SPB 18:2;O2

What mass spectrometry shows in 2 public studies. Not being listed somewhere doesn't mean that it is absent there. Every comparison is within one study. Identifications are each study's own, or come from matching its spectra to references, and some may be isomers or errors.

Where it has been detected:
  blood (Homo sapiens) [1 study]
  CD8+ T cells (Mus musculus) [1 study]

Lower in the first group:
  activated OT-I CD8+ T cells from mice expanded in culture | phosphoethanolamine (1 day) vs control medium | 2-fold (n=5)
  activated OT-I CD8+ T cells from mice expanded in culture | phosphoethanolamine (3 days) vs control medium | 3.4-fold (n=5)
  activated OT-I CD8+ T cells from mice expanded in culture | phosphoethanolamine (5 days) vs control medium | 3-fold (n=5)